Macaca fascicularis Eukaryotic translation initiation factor 3 subunit A (EIF3A)

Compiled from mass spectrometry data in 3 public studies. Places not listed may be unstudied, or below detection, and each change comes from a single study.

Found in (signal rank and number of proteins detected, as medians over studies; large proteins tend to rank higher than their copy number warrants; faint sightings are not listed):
spinal cord; rank 960 of 5200 (1 study)
cerebral cortex; rank 1100 of 5300 (1 study)
liver; rank 1100 of 4300 (1 study)
sperm; rank 930 of 1500 (1 study)